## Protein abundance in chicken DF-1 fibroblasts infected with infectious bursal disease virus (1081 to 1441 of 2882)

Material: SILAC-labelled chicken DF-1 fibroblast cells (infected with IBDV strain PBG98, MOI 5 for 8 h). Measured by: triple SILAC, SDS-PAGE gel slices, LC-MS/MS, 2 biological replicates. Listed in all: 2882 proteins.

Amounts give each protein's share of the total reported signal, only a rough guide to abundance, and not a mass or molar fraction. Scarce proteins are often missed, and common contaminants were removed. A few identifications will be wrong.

rank	gene or accession	protein	abundance (ppm)
1081	XP_040563032.1	kelch domain-containing protein 4 isoform X2	57
1082	XP_015134601.1	CCR4-NOT transcription complex subunit 1 isoform X10	57
1083	XP_015135541.3	NADH dehydrogenase [ubiquinone] iron-sulfur protein 2, mitochondrial isoform X1	56
1084	XP_040534561.1	ER membrane protein complex subunit 2 isoform X1	56
1085	NP_001280139.1	ADP-dependent glucokinase precursor	56
1086	NP_001383797.1	dolichyl-diphosphooligosaccharide--protein glycosyltransferase subunit STT3B isoform 1	56
1087	XP_417426.2	pre-mRNA-processing factor 6	56
1088	XP_046765625.1	nuclear pore complex protein Nup107 isoform X4	56
1089	XP_046759511.1	thyroid hormone receptor-associated protein 3 isoform X1	56
1090	PPP1CB	Serine/threonine-protein phosphatase PP1-beta catalytic subunit	55
1091	XP_046793441.1	copine-3	55
1092	NP_001026673.2	dnaJ homolog subfamily C member 7	55
1093	XP_419125.4	proteasome assembly chaperone 2	55
1094	XP_004941113.2	inorganic pyrophosphatase 2, mitochondrial isoform X2	55
1095	XP_001234814.4	ephrin type-A receptor 2	55
1096	XP_015128744.2	transcriptional activator protein Pur-beta	55
1097	XP_004939781.3	AFG3-like protein 2 isoform X2	55
1098	NP_001026495.1	SAP domain-containing ribonucleoprotein isoform 1	55
1099	XP_015130996.1	mevalonate kinase	55
1100	XP_015133117.2	AP-3 complex subunit beta-1 isoform X1	54
1101	ADSL	Adenylosuccinate lyase	54
1102	NP_001264936.2	single-stranded DNA-binding protein, mitochondrial	54
1103	RPL36	Large ribosomal subunit protein eL36	54
1104	XP_418863.1	ras-related protein Ral-A	54
1105	XP_040505509.1	luc7-like protein 3 isoform X14	54
1106	XP_025006487.1	serine/arginine-rich splicing factor 5a isoform X1	54
1107	XP_040503025.1	dedicator of cytokinesis protein 2 isoform X2	53
1108	XP_015139201.1	exportin-5 isoform X3	53
1109	XP_024998718.2	pyridoxal phosphate homeostasis protein isoform X2	53
1110	NP_001264584.1	NADH dehydrogenase [ubiquinone] 1 alpha subcomplex subunit 8 isoform 1	53
1111	XP_046797416.1	RAC-alpha serine/threonine-protein kinase isoform X2	53
1112	XP_001231545.2	ribonucleoside-diphosphate reductase subunit M2	53
1113	XP_015145853.1	calcium-binding mitochondrial carrier protein SCaMC-1	53
1114	XP_015150128.2	heme oxygenase 2 isoform X2	53
1115	XP_046761670.1	leucyl-cystinyl aminopeptidase isoform X3	53
1116	XP_015144277.2	MMS19 nucleotide excision repair protein homolog isoform X1	52
1117	XP_046758315.1	phosphoserine phosphatase isoform X1	52
1118	COPS3	COP9 signalosome complex subunit 3	52
1119	NP_989923.3	caspase-8	52
1120	XP_040513141.1	DNA replication licensing factor MCM7-like, partial	52
1121	XP_040556717.1	7-dehydrocholesterol reductase isoform X1	52
1122	XP_004938515.3	cytoplasmic FMR1-interacting protein 1 isoform X4	52
1123	XP_040558499.1	dedicator of cytokinesis protein 1 isoform X2	52
1124	TPM2	Tropomyosin beta chain	52
1125	XP_046761853.1	NAD(P) transhydrogenase, mitochondrial isoform X3	52
1126	XP_015131904.2	G-rich sequence factor 1	52
1127	XP_001233639.1	elongation factor G, mitochondrial isoform X1	52
1128	XP_015129143.1	uncharacterized protein LOC107049862	51
1129	XP_040556994.2	serine/threonine-protein kinase VRK1 isoform X11	51
1130	XP_025001581.1	dnaJ homolog subfamily B member 1 isoform X1	51
1131	ZNF326	DBIRD complex subunit ZNF326	51
1132	XP_015136410.2	tripeptidyl-peptidase 1	51
1133	XP_415059.2	tricarboxylate transport protein, mitochondrial isoform X2	51
1134	XP_015137508.2	dnaJ homolog subfamily C member 1	51
1135	XP_040554098.1	utrophin isoform X9	51
1136	XP_418632.2	glycylpeptide N-tetradecanoyltransferase 2	51
1137	XP_046760552.1	nicalin isoform X2	51
1138	XP_046755203.1	dnaJ homolog subfamily A member 4 isoform X2	51
1139	CDH13	Cadherin-13	51
1140	XP_046779644.1	engulfment and cell motility protein 1 isoform X3	51
1141	PARK7	Protein/nucleic acid deglycase DJ-1	50
1142	XP_015133608.1	DNA mismatch repair protein Msh2	50
1143	XP_015150200.1	peroxisomal 2,4-dienoyl-CoA reductase [(3E)-enoyl-CoA-producing] isoform X2	50
1144	CIP2A	Protein CIP2A homolog	50
1145	SEC62	Translocation protein SEC62	50
1146	NP_001376210.1	PDZ and LIM domain protein 7 isoform 4	50
1147	XP_040511036.2	small nuclear ribonucleoprotein Sm D2	50
1148	XP_015134631.1	guanine nucleotide-binding protein G(o) subunit alpha isoform X1	49
1149	XP_422671.2	serine/threonine-protein kinase PAK 2	49
1150	NP_001382842.1	ras-related protein Rab-27A	49
1151	BID	BH3-interacting domain death agonist	49
1152	SRC	Proto-oncogene tyrosine-protein kinase Src	49
1153	XP_423253.5	methylosome subunit pICln	49
1154	XP_046786413.1	B-cell receptor-associated protein 29 isoform X1	49
1155	RAB11A	Ras-related protein Rab-11A	49
1156	NP_001383621.1	transcription elongation factor A protein 1 isoform 2	49
1157	XP_040512770.1	CD2 antigen cytoplasmic tail-binding protein 2	49
1158	NP_001026754.1	NADH dehydrogenase [ubiquinone] flavoprotein 1, mitochondrial	49
1159	XP_046798929.1	enoyl-CoA hydratase, mitochondrial isoform X1	49
1160	XP_015148694.1	CCA tRNA nucleotidyltransferase 1, mitochondrial isoform X2	49
1161	NP_001025805.2	developmentally-regulated GTP-binding protein 2	49
1162	XP_025007227.1	serine/threonine-protein phosphatase 2B catalytic subunit beta isoform isoform X7	48
1163	XP_024998818.1	astrocytic phosphoprotein PEA-15 isoform X1	48
1164	XP_416899.2	thioredoxin domain-containing protein 9	48
1165	XP_015151536.2	pre-rRNA-processing protein TSR1 homolog	48
1166	CHP1	Calcineurin B homologous protein 1	48
1167	MCTS1	Malignant T-cell-amplified sequence 1	48
1168	XP_040531910.1	LIM and senescent cell antigen-like-containing domain protein 1 isoform X3	48
1169	NP_001025926.1	LUC7 like 2, pre-mRNA splicing factor	48
1170	NP_001289106.1	small ribosomal subunit protein eS28	48
1171	XP_046799173.1	nuclear mitotic apparatus protein 1 isoform X1	48
1172	ZC3H15	Zinc finger CCCH domain-containing protein 15	48
1173	XP_046755045.1	deoxyuridine 5-triphosphate nucleotidohydrolase, mitochondrial isoform X1	47
1174	DENR	Density-regulated protein	47
1175	NP_001265024.1	twinfilin-1 isoform 1	47
1176	XP_015131186.1	clathrin heavy chain 2 isoform X10	47
1177	XP_040552238.1	glycerol-3-phosphate dehydrogenase 1-like protein isoform X2	47
1178	NP_001041472.2	COP9 signalosome complex subunit 8	47
1179	XP_040513098.1	rRNA 2-O-methyltransferase fibrillarin isoform X1	46
1180	NP_001344436.1	phosphatidylinositol-3-phosphatase SAC1 isoform 1	46
1181	NP_001264686.1	small ribosomal subunit protein uS9m isoform 1	46
1182	QKI	KH domain-containing RNA-binding protein QKI	46
1183	XP_418515.3	FAST kinase domain-containing protein 4	46
1184	XP_046761287.1	calpastatin isoform X13	46
1185	XP_040560244.1	UBX domain-containing protein 4 isoform X3	46
1186	H3-IX	Histone H3.3	46
1187	NP_001026394.3	erlin-1	46
1188	CSNK1A1	Casein kinase I isoform alpha	46
1189	NP_001304285.2	polymerase delta-interacting protein 2	45
1190	XP_025000261.3	heterogeneous nuclear ribonucleoprotein L isoform X2	45
1191	NP_001012910.1	succinate--CoA ligase	45
1192	XP_015155127.1	tubulin gamma-1 chain isoform X4	45
1193	XP_046799694.1	alkyldihydroxyacetonephosphate synthase, peroxisomal isoform X4	45
1194	XP_015145888.3	UDP-N-acetylhexosamine pyrophosphorylase isoform X2	45
1195	NP_001006466.1	ras-related protein R-Ras2	45
1196	XP_003643470.1	prefoldin subunit 5	45
1197	XP_001232876.2	protein transport protein Sec31B isoform X2	45
1198	NP_989565.1	guanine nucleotide-binding protein subunit alpha-11	45
1199	XP_015149155.1	methionine adenosyltransferase 2 subunit beta	45
1200	ITGA6	Integrin alpha-6	45
1201	XP_001233648.1	ras-related protein Rab-21	45
1202	XP_046760555.1	small glutamine-rich tetratricopeptide repeat-containing protein alpha isoform X2	45
1203	NP_001182352.1	protein MEMO1	45
1204	NP_001007976.1	N-acetylneuraminate-9-phosphate synthase	45
1205	XP_046794410.1	histone deacetylase 2 isoform X1	45
1206	XP_001231829.2	enoyl-CoA delta isomerase 2 isoform X1	44
1207	XP_015152660.1	spermidine synthase isoform X2	44
1208	XP_418953.6	eukaryotic translation elongation factor 1 epsilon-1	44
1209	XP_004947602.1	protein DDI1 homolog 2 isoform X2	44
1210	NP_001007964.1	importin subunit alpha-3	44
1211	XP_040538624.1	CLIP-associating protein 2 isoform X20	44
1212	NP_001005802.1	signal peptidase complex catalytic subunit SEC11A	44
1213	XP_046797056.1	39S ribosomal protein L1, mitochondrial isoform X3	44
1214	XP_418564.3	presequence protease, mitochondrial	44
1215	NP_001006521.2	CCR4-NOT transcription complex subunit 9	44
1216	XP_046756273.1	drebrin isoform X4	44
1217	XP_040513021.1	26S proteasome regulatory subunit 6B isoform X2	44
1218	TOLLIP	Toll-interacting protein	43
1219	XP_046793755.1	RAB11-binding protein RELCH isoform X4	43
1220	SPAST	Spastin	43
1221	XP_046798921.1	short/branched chain specific acyl-CoA dehydrogenase, mitochondrial isoform X2	43
1222	NP_001376476.2	coronin-1B	43
1223	XP_414844.2	NADH dehydrogenase [ubiquinone] 1 beta subcomplex subunit 10 isoform X2	43
1224	NP_001264306.1	3-mercaptopyruvate sulfurtransferase	43
1225	XP_003642054.1	cAMP-dependent protein kinase type II-alpha regulatory subunit isoform X1	43
1226	NP_001161203.2	thiosulfate sulfurtransferase	43
1227	XP_046759301.1	hexokinase-2 isoform X2	43
1228	XP_040554600.1	protein diaphanous homolog 2 isoform X7	43
1229	RPS15	Small ribosomal subunit protein uS19	43
1230	XP_046796810.1	serine/threonine-protein phosphatase 2B catalytic subunit alpha isoform isoform X9	43
1231	NP_001185541.1	ER membrane protein complex subunit 3	43
1232	XP_040562548.1	cytochrome c oxidase subunit 5A, mitochondrial isoform X2	43
1233	XP_422125.4	ATP-dependent RNA helicase DDX18	43
1234	ACO1	Cytoplasmic aconitate hydratase	43
1235	XP_046794723.1	Golgi resident protein GCP60 isoform X1	42
1236	NP_001384724.1	pyruvate dehyrogenase phosphatase catalytic subunit 1	42
1237	NP_001026047.2	nucleolar complex protein 2 homolog	42
1238	XP_015139541.1	translin-associated protein X isoform X1	42
1239	XP_419085.1	Golgi-associated plant pathogenesis-related protein 1	42
1240	XP_004940443.1	midasin isoform X2	42
1241	XP_420547.1	estradiol 17-beta-dehydrogenase 11	42
1242	XP_025006134.2	protein transport protein Sec24D isoform X2	42
1243	XP_046756188.1	NEDD8-activating enzyme E1 catalytic subunit isoform X4	42
1244	XP_040506657.1	regulation of nuclear pre-mRNA domain-containing protein 1B isoform X2	42
1245	HAGH	Hydroxyacylglutathione hydrolase, mitochondrial	42
1246	XP_040508561.1	28S ribosomal protein S29, mitochondrial	42
1247	XP_040554790.1	prefoldin subunit 3 isoform X1	42
1248	XP_416683.2	39S ribosomal protein L39, mitochondrial	42
1249	XP_425052.2	sorting nexin-1 isoform X2	42
1250	XP_015142572.1	RNA-binding protein 25 isoform X1	41
1251	XP_015133730.1	serine/threonine-protein kinase 26 isoform X1	41
1252	XP_015137938.3	tyrosine-protein phosphatase non-receptor type 2 isoform X2	41
1253	XP_419862.6	phosphoacetylglucosamine mutase	41
1254	XP_015153065.1	CTP synthase 1 isoform X2	41
1255	XP_040563020.1	cytoplasmic dynein 1 light intermediate chain 2 isoform X3	41
1256	XP_040553712.1	serine/threonine-protein phosphatase 2A 56 kDa regulatory subunit delta isoform isoform X5	41
1257	NUBP2	Cytosolic Fe-S cluster assembly factor NUBP2	41
1258	TMEM11	Transmembrane protein 11, mitochondrial	41
1259	XP_423038.2	sepiapterin reductase	41
1260	XP_015144836.1	nck-associated protein 1 isoform X4	41
1261	XP_419802.3	translocation protein SEC63 homolog	41
1262	NP_001264999.1	ubiquitin-like-conjugating enzyme ATG3	41
1263	XP_040508302.1	vacuolar protein sorting-associated protein 45 isoform X1	41
1264	XP_046786983.1	1-phosphatidylinositol 4,5-bisphosphate phosphodiesterase delta-1 isoform X5	41
1265	XP_040541390.1	syntenin-1 isoform X1	41
1266	TARDBP	TAR DNA-binding protein 43	41
1267	XP_046799226.1	outer mitochondrial transmembrane helix translocase	40
1268	XP_416963.2	protein O-glucosyltransferase 2	40
1269	IGF2BP3	Insulin-like growth factor 2 mRNA-binding protein 3	40
1270	XP_015155437.2	ATP synthase subunit delta, mitochondrial isoform X1, partial	40
1271	XP_015133285.2	mitogen-activated protein kinase kinase kinase kinase 4 isoform X1	40
1272	XP_040555351.1	calcium uniporter regulatory subunit MCUb, mitochondrial isoform X3	40
1273	NP_001383551.1	collagen alpha-1(I) chain precursor	40
1274	NP_001273092.1	mitochondrial import inner membrane translocase subunit TIM44	40
1275	XP_414370.4	plexin-A1 isoform X2	40
1276	MTPN	Myotrophin	40
1277	NP_001026757.2	CDK5 regulatory subunit-associated protein 3	40
1278	XP_001234108.1	beta-catenin-like protein 1 isoform X1	40
1279	XP_419576.6	nuclear pore complex protein Nup133	40
1280	P02605	Myosin light chain 3, skeletal muscle isoform	40
1281	NP_001264968.1	succinate dehydrogenase [ubiquinone] iron-sulfur subunit, mitochondrial isoform 2 precursor	40
1282	ARF6	ADP-ribosylation factor 6	40
1283	NP_001280159.2	reticulocalbin-2 isoform 2 precursor	40
1284	XP_417358.2	GPI transamidase component PIG-T isoform X2	40
1285	XP_015134526.1	secretory carrier-associated membrane protein 2	39
1286	XP_040510782.1	MYG1 exonuclease	39
1287	XP_046796910.1	nucleoporin-62 C-terminal-like protein isoform X2	39
1288	XP_421942.1	nucleolar protein 58	39
1289	XP_426572.3	cytochrome P450 20A1	39
1290	XP_046795597.1	nuclear pore complex protein Nup50 isoform X1	39
1291	XP_004941250.2	UDP-glucuronosyltransferase 2C1 isoform X1	39
1292	XP_046797722.1	sec1 family domain-containing protein 1 isoform X1	39
1293	XP_040559950.1	unconventional myosin-Ib isoform X1	39
1294	XP_416593.1	TIP41-like protein isoform X1	39
1295	XP_040510923.1	proteasome activator complex subunit 1 isoform X1	39
1296	XP_015152530.1	cytosolic acyl coenzyme A thioester hydrolase isoform X2	38
1297	NAE1	NEDD8-activating enzyme E1 regulatory subunit	38
1298	XP_046780063.1	protein DEK isoform X6	38
1299	XP_040554547.1	cell division cycle 5-like protein isoform X2	38
1300	XP_004934529.3	AP-1 complex subunit beta-1 isoform X6	38
1301	XP_421981.7	peptidyl-prolyl cis-trans isomerase FKBP7	38
1302	XP_040553206.1	syntaxin-7 isoform X1	38
1303	XP_040562747.1	ras-related protein Rab-8B isoform X3	38
1304	CHMP2A	Charged multivesicular body protein 2a	38
1305	XP_420098.4	C-Jun-amino-terminal kinase-interacting protein 4 isoform X4	38
1306	NP_001116249.1	thioredoxin reductase 3	37
1307	NP_001025946.1	COP9 signalosome complex subunit 7a	37
1308	NP_001382841.1	tetraspanin-3	37
1309	XP_015146551.1	quinone oxidoreductase isoform X2	37
1310	NP_001185570.2	cytosolic Fe-S cluster assembly factor NUBP1	37
1311	NP_001012592.1	adapter SH3BGRL	37
1312	XP_004937716.2	small subunit processome component 20 homolog	37
1313	XP_040510867.1	formin-like protein 3	37
1314	XP_015132220.1	ATP synthase subunit s, mitochondrial isoform X1	37
1315	XP_040512749.1	FACT complex subunit SPT16 isoform X1	37
1316	XP_040506018.1	aldehyde dehydrogenase family 3 member A2 isoform X2	37
1317	XP_046794993.1	coiled-coil domain-containing protein 170 isoform X1	37
1318	NP_001258454.1	selenocysteine lyase	37
1319	XP_421882.3	SH3 domain-binding protein 4	37
1320	NP_001244129.1	ATP synthase subunit f, mitochondrial	37
1321	NP_001383277.1	26S proteasome non-ATPase regulatory subunit 9 isoform 2	37
1322	XP_040509187.1	PAT complex subunit CCDC47	36
1323	XP_001232002.1	syntaxin-12	36
1324	XP_422548.2	geranylgeranyl transferase type-2 subunit beta isoform X1	36
1325	XP_015148833.2	calcium/calmodulin-dependent protein kinase type 1 isoform X2	36
1326	XP_015148165.2	vacuolar protein sorting-associated protein 4A	36
1327	SUB1	Activated RNA polymerase II transcriptional coactivator p15	36
1328	MAP2K2	Dual specificity mitogen-activated protein kinase kinase 2	36
1329	XP_025001584.2	PDZ domain-containing protein GIPC1	36
1330	SKIC8	Superkiller complex protein 8	36
1331	XP_015137021.1	exportin-T isoform X1	35
1332	XP_040511735.1	protein Hook homolog 3 isoform X5	35
1333	XP_015154548.1	MAP kinase-activated protein kinase 2	35
1334	DER	D-erythrulose reductase	35
1335	XP_040502434.1	mesencephalic astrocyte-derived neurotrophic factor isoform X2	35
1336	XP_046795381.1	coiled-coil domain-containing protein 25 isoform X3	35
1337	BSG	Basigin	35
1338	XP_040552086.1	protein HGH1 homolog isoform X2	35
1339	XP_015143946.2	Golgi-specific brefeldin A-resistance guanine nucleotide exchange factor 1 isoform X4	35
1340	XP_025011823.1	mitochondrial-processing peptidase subunit alpha isoform X1	35
1341	XP_417028.2	N-alpha-acetyltransferase 16, NatA auxiliary subunit isoform X2	35
1342	XP_015131917.1	starch-binding domain-containing protein 1 isoform X1	35
1343	XP_004949309.1	serine palmitoyltransferase 1 isoform X1	35
1344	XP_003641098.2	protein phosphatase 1G isoform X1	35
1345	XP_040504477.1	chromodomain-helicase-DNA-binding protein 4 isoform X12	35
1346	XP_414364.3	protein transport protein Sec61 subunit alpha	35
1347	NP_001006354.1	GTP-binding protein 4	35
1348	XP_046763939.1	SUN domain-containing protein 2	35
1349	XP_046758995.1	minor histocompatibility antigen H13 isoform X3	35
1350	XP_421922.7	m-AAA protease-interacting protein 1, mitochondrial	35
1351	XP_416972.1	transmembrane 9 superfamily member 2	35
1352	XP_040562243.1	tropomodulin-3 isoform X1	35
1353	XP_040510757.1	LIM domain and actin-binding protein 1 isoform X2	35
1354	NP_001186448.1	S-adenosylmethionine synthase	34
1355	NP_001289088.1	protein transport protein Sec61 subunit beta	34
1356	XP_420317.3	long-chain-fatty-acid--CoA ligase 4 isoform X2	34
1357	TOP2A	DNA topoisomerase 2-alpha	34
1358	CRK	Adapter molecule crk	34
1359	NP_001384219.1	serine/arginine-rich splicing factor 11 isoform 3	34
1360	NP_001025825.2	septin-5 isoform 1	34
1361	XP_046759872.1	cathepsin K isoform X1	34
1362	XP_046756401.1	la-related protein 1 isoform X3	34
1363	XP_046798377.1	ras and Rab interactor 3 isoform X2	34
1364	NP_001264658.1	isoamyl acetate-hydrolyzing esterase 1 homolog	34
1365	NP_001026458.3	carnitine O-palmitoyltransferase 2, mitochondrial precursor	34
1366	XP_418909.4	succinate-semialdehyde dehydrogenase, mitochondrial	34
1367	CYRIA	CYFIP-related Rac1 interactor A	34
1368	XP_015137995.1	ras-related protein Rab-31 isoform X1	34
1369	XP_015128730.2	drebrin-like protein isoform X1	34
1370	XP_040510898.1	phosphatidylinositol 5-phosphate 4-kinase type-2 gamma	34
1371	XP_024998137.1	protein NDRG3 isoform X2	33
1372	XP_015153823.3	NAD(P)H-hydrate epimerase	33
1373	XP_004944340.1	carbonic anhydrase 5A, mitochondrial isoform X1	33
1374	NP_001026074.1	palmitoyl-protein thioesterase 1 precursor	33
1375	NP_001383207.1	ubiquitin recognition factor in ER-associated degradation protein 1 isoform 2	33
1376	NP_001026728.3	MOB-like protein phocein	33
1377	XP_046780318.1	serpin B6 isoform X2	33
1378	METAP1	Methionine aminopeptidase 1	33
1379	XP_004934851.4	SRSF protein kinase 1 isoform X2	33
1380	XP_046760576.1	branched-chain-amino-acid aminotransferase, cytosolic isoform X3	33
1381	XP_015137233.1	leucine zipper transcription factor-like protein 1 isoform X1	33
1382	XP_004937254.1	nuclear pore complex protein Nup155	33
1383	NP_001026507.1	cytosol aminopeptidase	33
1384	NP_001384124.1	protein NOXP20	33
1385	NP_001006167.2	leucine carboxyl methyltransferase 1	33
1386	XP_040557213.1	V-type proton ATPase subunit S1 isoform X1	33
1387	XP_001232616.1	mitogen-activated protein kinase 14 isoform X1	33
1388	XP_420616.4	sulfotransferase 1 family member D1	33
1389	XP_040528273.1	plexin-B2 isoform X1	33
1390	XP_040554913.1	calcium/calmodulin-dependent protein kinase type II delta chain isoform X18	33
1391	XP_040553252.1	GTPase KRas isoform X3	33
1392	XP_024998307.1	peptidyl-prolyl cis-trans isomerase H isoform X1	33
1393	XP_015135498.2	sorting nexin-27 isoform X1	32
1394	XP_040506619.1	YTH domain-containing family protein 1 isoform X2	32
1395	NP_001012614.3	protein Niban 1	32
1396	NP_001034345.3	elongation factor-like GTPase 1	32
1397	NP_001025806.2	protein flightless-1 homolog	32
1398	HIKESHI	Protein Hikeshi	32
1399	NP_001073233.1	serine/threonine-protein phosphatase 6 catalytic subunit	32
1400	XP_046759165.1	protein RCC2	32
1401	XP_046759389.1	VIP36-like protein isoform X3	32
1402	XP_414587.1	dynactin subunit 4 isoform X2	32
1403	XP_418047.4	bystin	32
1404	NP_001382936.1	importin-13	32
1405	SH3GL1/SH3GL2	Endophilin-A2	32
1406	XP_414227.2	RNA-binding protein NOB1	32
1407	XP_046800807.1	ERI1 exoribonuclease 3 isoform X4	32
1408	CSRP2	Cysteine and glycine-rich protein 2	32
1409	XP_423959.3	prenylcysteine oxidase 1	32
1410	XP_046766397.1	transportin-3 isoform X2	31
1411	GRB2	Growth factor receptor-bound protein 2	31
1412	NP_001026259.3	EARP and GARP complex-interacting protein 1	31
1413	XP_015148340.2	aminoacylase-1 isoform X2	31
1414	ADRM1	Proteasomal ubiquitin receptor ADRM1	31
1415	DKC1	H/ACA ribonucleoprotein complex subunit DKC1	31
1416	RPL37A	Large ribosomal subunit protein eL43	31
1417	XP_040554388.1	sorting nexin-9 isoform X5	31
1418	XP_421211.5	protein FAM98B	31
1419	XP_015158187.3	peptidyl-prolyl cis-trans isomerase NIMA-interacting 1	31
1420	NP_001308522.1	protein transport protein Sec24A	31
1421	XP_422088.2	MKI67 FHA domain-interacting nucleolar phosphoprotein isoform X1	31
1422	XP_015148242.1	guanine nucleotide-binding protein-like 3 isoform X2	31
1423	XP_004943273.1	torsin-1A-interacting protein 1 isoform X4	30
1424	XP_040503787.1	mitotic spindle assembly checkpoint protein MAD1 isoform X2	30
1425	SUMO2/SUMO3	Small ubiquitin-related modifier 2	30
1426	XP_015137168.2	anillin isoform X1	30
1427	NP_001006276.2	replication factor C subunit 3	30
1428	NP_990020.1	adenosine 5-monophosphoramidase HINT1	30
1429	NP_001264054.1	dehydrogenase/reductase SDR family member 4	30
1430	XP_015132113.2	glutathione reductase, mitochondrial	30
1431	XP_422620.6	cullin-3 isoform X1	30
1432	XP_046755152.1	microtubule-associated protein 1A isoform X2	30
1433	XP_046780790.1	syntaxin-17 isoform X1	30
1434	XP_424160.2	39S ribosomal protein L10, mitochondrial isoform X1	30
1435	MRPL15	Large ribosomal subunit protein uL15m	30
1436	PTPN1	Tyrosine-protein phosphatase non-receptor type 1	30
1437	XP_417328.3	dynein light chain roadblock-type 1 isoform X1	30
1438	XP_046781227.1	microtubule-associated protein RP/EB family member 2 isoform X4	30
1439	XP_046797602.1	carnitine O-palmitoyltransferase 1, liver isoform isoform X2	30
1440	XP_418370.1	V-type proton ATPase subunit C 1	30
1441	NP_001290382.2	centromere/kinetochore protein zw10 homolog	30